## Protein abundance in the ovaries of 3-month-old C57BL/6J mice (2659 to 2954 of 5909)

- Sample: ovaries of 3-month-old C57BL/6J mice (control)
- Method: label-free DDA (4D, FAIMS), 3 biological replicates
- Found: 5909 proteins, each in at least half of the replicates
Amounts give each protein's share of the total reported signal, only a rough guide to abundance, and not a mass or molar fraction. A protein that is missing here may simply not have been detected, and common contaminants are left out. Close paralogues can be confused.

gene	description	share (ppm)
Washc2	WASH complex subunit 2	37
Lancl2	LanC-like protein 2	37
Clec10a	C-type lectin domain family 10 member A	37
Vamp2	Vesicle-associated membrane protein 2	37
Enoph1	Enolase-phosphatase E1	37
Rnf31	E3 ubiquitin-protein ligase RNF31	37
Eml1	Echinoderm microtubule-associated protein-like 1	37
Trip10	Cdc42-interacting protein 4	37
Ube4a	Ubiquitin conjugation factor E4 A	37
Isoc2a	Isochorismatase domain-containing protein 2A	37
Zbed3	Zinc finger BED domain-containing protein 3	37
Smurf1	E3 ubiquitin-protein ligase SMURF1	37
Mfsd10	Major facilitator superfamily domain-containing protein 10	37
Ece1	Endothelin-converting enzyme 1	37
Stau1	Double-stranded RNA-binding protein Staufen homolog 1	37
Acss2	Acetyl-coenzyme A synthetase, cytoplasmic	37
Xpo4	Exportin-4	37
Nes	Nestin	37
Nup43	Nucleoporin Nup43	37
Gtpbp1	GTP-binding protein 1	37
Fn3krp	Ketosamine-3-kinase	37
Stag1	Cohesin subunit SA-1	37
Trmt6	tRNA (adenine(58)-N(1))-methyltransferase non-catalytic subunit TRM6	37
Trim56	E3 ubiquitin-protein ligase TRIM56	36
Abhd6	Monoacylglycerol lipase ABHD6	36
Tmem214	Transmembrane protein 214	36
Pnpo	Pyridoxine-5'-phosphate oxidase	36
Synpo2	Synaptopodin-2	36
Tbc1d2b	TBC1 domain family member 2B	36
Dhfr	Dihydrofolate reductase	36
Gpam	Glycerol-3-phosphate acyltransferase 1, mitochondrial	36
Ep400	E1A-binding protein p400	36
Kpna3	Importin subunit alpha-4	36
Lamtor1	Ragulator complex protein LAMTOR1	36
Nlrx1	NLR family member X1	36
Drg1	Developmentally-regulated GTP-binding protein 1	36
Tfip11	Tuftelin-interacting protein 11	36
Kif2a	Kinesin-like protein KIF2A	36
Diaph1	Protein diaphanous homolog 1	36
Tmed3	Transmembrane emp24 domain-containing protein 3	36
Ubqln4	Ubiquilin-4	36
Aamdc	Mth938 domain-containing protein	36
Ggps1	Geranylgeranyl pyrophosphate synthase	36
Cnrip1	CB1 cannabinoid receptor-interacting protein 1	36
Rab27a	Ras-related protein Rab-27A	36
Mapk14	Mitogen-activated protein kinase 14	36
Kif1b	Kinesin-like protein KIF1B	36
Syne1	Nesprin-1	35
Dus3l	tRNA-dihydrouridine(47) synthase [NAD(P)(+)]-like	35
Cd93	Complement component C1q receptor	35
Dctn3	Dynactin subunit 3	35
Anxa9	Annexin A9	35
Cd34	Hematopoietic progenitor cell antigen CD34	35
IntS13	Integrator complex subunit 13	35
Mief1	Mitochondrial dynamics protein MID51	35
Ddx39a	ATP-dependent RNA helicase DDX39A	35
Cmpk2	UMP-CMP kinase 2, mitochondrial	35
Gmppb	Mannose-1-phosphate guanylyltransferase catalytic subunit beta	35
Pon2	Serum paraoxonase/arylesterase 2	35
Zc3h14	Zinc finger CCCH domain-containing protein 14	35
Mvk	Mevalonate kinase	35
Psat1	Phosphoserine aminotransferase	35
Susd2	Sushi domain-containing protein 2	35
Ndufb6	NADH dehydrogenase [ubiquinone] 1 beta subcomplex subunit 6	35
Ints6	Integrator complex subunit 6	35
Cd47	Leukocyte surface antigen CD47	35
Crip2	Cysteine-rich protein 2	35
Cyld	Ubiquitin carboxyl-terminal hydrolase CYLD	35
Kat7	Histone acetyltransferase KAT7	35
Inppl1	Phosphatidylinositol 3,4,5-trisphosphate 5-phosphatase 2	35
Thoc6	THO complex subunit 6 homolog	35
Fmr1	Fragile X messenger ribonucleoprotein 1	35
Sh3glb1	Endophilin-B1	35
Hgsnat	Heparan-alpha-glucosaminide N-acetyltransferase	35
Mindy1	Ubiquitin carboxyl-terminal hydrolase MINDY-1	35
Iscu	Iron-sulfur cluster assembly enzyme ISCU	35
Syk	Tyrosine-protein kinase SYK	35
Rrp9	U3 small nucleolar RNA-interacting protein 2	35
Tsg101	Tumor susceptibility gene 101 protein	35
Ada	Adenosine deaminase	35
Gucy1b1	Guanylate cyclase soluble subunit beta-1	35
Ndufb7	NADH dehydrogenase [ubiquinone] 1 beta subcomplex subunit 7	35
Tap1	Antigen peptide transporter 1	34
Mt2	Metallothionein-2	34
Irf3	Interferon regulatory factor 3	34
Adam10	Disintegrin and metalloproteinase domain-containing protein 10	34
Prps2	Ribose-phosphate pyrophosphokinase 2	34
Ash2l	Set1/Ash2 histone methyltransferase complex subunit ASH2	34
Foxk1	Forkhead box protein K1	34
F11r	Junctional adhesion molecule A	34
Abcc4	ATP-binding cassette sub-family C member 4	34
Creg1	Protein CREG1	34
Ptpn13	Tyrosine-protein phosphatase non-receptor type 13	34
Brox	BRO1 domain-containing protein BROX	34
Pla2g15	Lysosomal phospholipase A and acyltransferase	34
Crtap	Cartilage-associated protein	34
Pbdc1	Protein PBDC1	34
Nelfb	Negative elongation factor B	34
Ddx10	Probable ATP-dependent RNA helicase DDX10	34
Ptcd3	Small ribosomal subunit protein mS39	34
Cnot9	CCR4-NOT transcription complex subunit 9	34
Ooep	Oocyte-expressed protein homolog	34
Rhog	Rho-related GTP-binding protein RhoG	34
Sptlc2	Serine palmitoyltransferase 2	34
Gbe1	1,4-alpha-glucan-branching enzyme	34
Fcho2	F-BAR domain only protein 2	34
Snx27	Sorting nexin-27	34
Cdk9	Cyclin-dependent kinase 9	34
Hnmt	Histamine N-methyltransferase	34
Stam2	Signal transducing adapter molecule 2	34
Thumpd3	tRNA (guanine(6)-N(2))-methyltransferase THUMP3	34
Bpnt2	Golgi-resident adenosine 3',5'-bisphosphate 3'-phosphatase	34
Rnf40	E3 ubiquitin-protein ligase BRE1B	34
Ppp1r12b	Protein phosphatase 1 regulatory subunit 12B	34
Slc39a7	Zinc transporter SLC39A7	34
Adi1	Acireductone dioxygenase	34
Vps45	Vacuolar protein sorting-associated protein 45	34
Scamp2	Secretory carrier-associated membrane protein 2	34
Mpp1	55 kDa erythrocyte membrane protein	34
Fut11	GDP-fucose protein O-fucosyltransferase 4	34
Tapbp	Tapasin	34
Ube3c	Ubiquitin-protein ligase E3C	34
Ppp4c	Serine/threonine-protein phosphatase 4 catalytic subunit	34
Slc27a3	Long-chain fatty acid transport protein 3	34
Pxn	Paxillin	34
Acp1	Low molecular weight phosphotyrosine protein phosphatase	34
Ubl5	Ubiquitin-like protein 5	34
Gatd1	Glutamine amidotransferase-like class 1 domain-containing protein 1	34
Ces2c	Acylcarnitine hydrolase	34
Fads2	Acyl-CoA 6-desaturase	34
Copz1	Coatomer subunit zeta-1	34
Diablo	Diablo IAP-binding mitochondrial protein	33
Cd9	CD9 antigen	33
Ptp4a2	Protein tyrosine phosphatase type IVA 2	33
Nip7	60S ribosome subunit biogenesis protein NIP7 homolog	33
Smc4	Structural maintenance of chromosomes protein 4	33
Myo5a	Unconventional myosin-Va	33
Hcls1	Hematopoietic lineage cell-specific protein	33
Cyp2s1	Cytochrome P450 2S1	33
Tpsb2	Tryptase beta-2	33
Dera	Deoxyribose-phosphate aldolase	33
Mettl3	N(6)-adenosine-methyltransferase catalytic subunit METTL3	33
Slc44a2	Choline transporter-like protein 2	33
Acox3	Peroxisomal acyl-coenzyme A oxidase 3	33
Mrps5	Small ribosomal subunit protein uS5m	33
Pald1	Paladin	33
Ptpn1	Tyrosine-protein phosphatase non-receptor type 1	33
Cert1	Ceramide transfer protein	33
Vps33a	Vacuolar protein sorting-associated protein 33A	33
Tpd52	Tumor protein D52	33
Mmrn2	Multimerin-2	33
Hnrnpdl	Heterogeneous nuclear ribonucleoprotein D-like	33
Chd2	Chromodomain-helicase-DNA-binding protein 2	33
Aldh16a1	Aldehyde dehydrogenase family 16 member A1	33
Pip4k2b	Phosphatidylinositol 5-phosphate 4-kinase type-2 beta	33
Kti12	Protein KTI12 homolog	33
Scyl1	N-terminal kinase-like protein	33
Gdpd1	Lysophospholipase D GDPD1	33
Rfc2	Replication factor C subunit 2	33
Cox15	Heme A synthase COX15	33
Irgm1	Immunity-related GTPase family M protein 1	33
Nudt2	Bis(5'-nucleosyl)-tetraphosphatase [asymmetrical]	33
Ado	2-aminoethanethiol dioxygenase	33
Abhd10	Palmitoyl-protein thioesterase ABHD10, mitochondrial	33
Camk1	Calcium/calmodulin-dependent protein kinase type 1	33
Nr5a1	Steroidogenic factor 1	33
Eif6	Eukaryotic translation initiation factor 6	33
Nup35	Nucleoporin NUP35	33
Mical1	[F-actin]-monooxygenase MICAL1	33
Cfdp1	Craniofacial development protein 1	33
Cr1l	Complement component receptor 1-like protein	33
Terf2	Telomeric repeat-binding factor 2	32
Sirt2	NAD-dependent protein deacetylase sirtuin-2	32
Rab32	Ras-related protein Rab-32	32
Ptbp2	Polypyrimidine tract-binding protein 2	32
Tmem135	Transmembrane protein 135	32
Prkaca	cAMP-dependent protein kinase catalytic subunit alpha	32
Smc2	Structural maintenance of chromosomes protein 2	32
Rnf2	E3 ubiquitin-protein ligase RING2	32
Rsl1d1	Ribosomal L1 domain-containing protein 1	32
Stim1	Stromal interaction molecule 1	32
Prrc2a	Protein PRRC2A	32
Atp5pf	ATP synthase peripheral stalk subunit F6, mitochondrial	32
Gorasp2	Golgi reassembly-stacking protein 2	32
Srprb	Signal recognition particle receptor subunit beta	32
Ripor1	Rho family-interacting cell polarization regulator 1	32
Mfap4	Microfibril-associated glycoprotein 4	32
Sptb	Spectrin beta chain, erythrocytic	32
Ndufaf2	NADH dehydrogenase [ubiquinone] 1 alpha subcomplex assembly factor 2	32
Rab2b	Ras-related protein Rab-2B	32
Trappc5	Trafficking protein particle complex subunit 5	32
Ppp1ca	Serine/threonine-protein phosphatase PP1-alpha catalytic subunit	32
Cnpy3	Protein canopy homolog 3	32
Agpat5	1-acyl-sn-glycerol-3-phosphate acyltransferase epsilon	32
Acad11	Acyl-CoA dehydrogenase family member 11	32
Npl	N-acetylneuraminate lyase	32
Fah	Fumarylacetoacetase	32
Trappc11	Trafficking protein particle complex subunit 11	32
Aspscr1	Tether containing UBX domain for GLUT4	32
Rbmx	RNA-binding motif protein, X chromosome	32
Pola1	DNA polymerase alpha catalytic subunit	32
Prpf38a	Pre-mRNA-splicing factor 38A	32
Sncg	Gamma-synuclein	32
Amdhd2	N-acetylglucosamine-6-phosphate deacetylase	32
Rabgap1	Rab GTPase-activating protein 1	31
Ltn1	E3 ubiquitin-protein ligase listerin	31
Ripk1	Receptor-interacting serine/threonine-protein kinase 1	31
Gemin5	Gem-associated protein 5	31
Pex16	Peroxisomal membrane protein PEX16	31
Mapk9	Mitogen-activated protein kinase 9	31
Derl1	Derlin-1	31
Srrm1	Serine/arginine repetitive matrix protein 1	31
Map3k20	Mitogen-activated protein kinase kinase kinase 20	31
Cog7	Conserved oligomeric Golgi complex subunit 7	31
Prkg1	cGMP-dependent protein kinase 1	31
Zmym2	Zinc finger MYM-type protein 2	31
Git2	ARF GTPase-activating protein GIT2	31
Rab5a	Ras-related protein Rab-5A	31
Islr	Immunoglobulin superfamily containing leucine-rich repeat protein	31
Hk3	Hexokinase-3	31
Surf1	Surfeit locus protein 1	31
Wdr3	WD repeat-containing protein 3	31
Polr1a	DNA-directed RNA polymerase I subunit RPA1	31
Pdk2	[Pyruvate dehydrogenase (acetyl-transferring)] kinase isozyme 2, mitochondrial	31
Ctsl	Procathepsin L	31
Mtnd4	NADH-ubiquinone oxidoreductase chain 4	31
Nek7	Serine/threonine-protein kinase Nek7	31
Exoc3	Exocyst complex component 3	31
Paox	Peroxisomal N(1)-acetyl-spermine/spermidine oxidase	31
Foxo1	Forkhead box protein O1	31
Carm1	Histone-arginine methyltransferase CARM1	31
Gnpda2	Glucosamine-6-phosphate deaminase 2	31
Map1a	Microtubule-associated protein 1A	31
Zfpl1	Zinc finger protein-like 1	31
Ddah1	N(G),N(G)-dimethylarginine dimethylaminohydrolase 1	31
Atl2	Atlastin-2	31
Ptpn2	Tyrosine-protein phosphatase non-receptor type 2	31
Mfap1a	Microfibrillar-associated protein 1A	31
Cog5	Conserved oligomeric Golgi complex subunit 5	31
Osbpl8	Oxysterol-binding protein-related protein 8	31
Mob1b	MOB kinase activator 1B	31
Uck1	Uridine-cytidine kinase 1	31
Cbs	Cystathionine beta-synthase	31
Pltp	Phospholipid transfer protein	30
Prkd2	Serine/threonine-protein kinase D2	30
Golga4	Golgin subfamily A member 4	30
Mpi	Mannose-6-phosphate isomerase	30
Gfus	GDP-L-fucose synthase	30
Mfn1	Mitofusin-1	30
Tram1	Translocating chain-associated membrane protein 1	30
Wdr41	WD repeat-containing protein 41	30
Ep300	Histone acetyltransferase p300	30
Anapc2	Anaphase-promoting complex subunit 2	30
Hdhd5	Haloacid dehalogenase-like hydrolase domain-containing 5	30
Iba57	Iron-sulfur cluster assembly factor IBA57, mitochondrial	30
Ssu72	RNA polymerase II subunit A C-terminal domain phosphatase SSU72	30
Aak1	AP2-associated protein kinase 1	30
Cds2	Phosphatidate cytidylyltransferase 2	30
Tbc1d10a	TBC1 domain family member 10A	30
Ccdc50	Coiled-coil domain-containing protein 50	30
Inpp5f	Phosphatidylinositide phosphatase SAC2	30
Gnpat	Dihydroxyacetone phosphate acyltransferase	30
Erlec1	Endoplasmic reticulum lectin 1	30
Ndufv2	NADH dehydrogenase [ubiquinone] flavoprotein 2, mitochondrial	30
Rhot2	Mitochondrial Rho GTPase 2	30
Rp2	Protein XRP2	30
Psmb9	Proteasome subunit beta type-9	30
Sumo2	Small ubiquitin-related modifier 2	30
Taok1	Serine/threonine-protein kinase TAO1	30
Tcaf2	TRPM8 channel-associated factor 2	30
Numb	Protein numb homolog	30
Tle5	TLE family member 5	30
Arl6ip1	ADP-ribosylation factor-like protein 6-interacting protein 1	30
Suox	Sulfite oxidase, mitochondrial	30
Fndc3b	Fibronectin type III domain-containing protein 3B	30
Tbcel	Tubulin-specific chaperone cofactor E-like protein	30
Golga1	Golgin subfamily A member 1	30
Tut1	Speckle targeted PIP5K1A-regulated poly(A) polymerase	30
Hccs	Holocytochrome c-type synthase	30
Ank2	Ankyrin-2	29
P3h2	Prolyl 3-hydroxylase 2	29
Ptk2	Focal adhesion kinase 1	29
Gnl2	Nucleolar GTP-binding protein 2	29
Nhp2	H/ACA ribonucleoprotein complex subunit 2	29
Dpp7	Dipeptidyl peptidase 2	29
Plod1	Procollagen-lysine,2-oxoglutarate 5-dioxygenase 1	29
Palm	Paralemmin-1	29
Nup58	Nucleoporin p58/p45	29
Qsox2	Sulfhydryl oxidase 2	29
Rexo2	Oligoribonuclease, mitochondrial	29
Fbxo22	F-box only protein 22	29
Tubgcp2	Gamma-tubulin complex component 2	29
Gphn	Gephyrin	29
Irf2bp1	Interferon regulatory factor 2-binding protein 1	29
Efemp2	EGF-containing fibulin-like extracellular matrix protein 2	29
Cdkn2aip	CDKN2A-interacting protein	29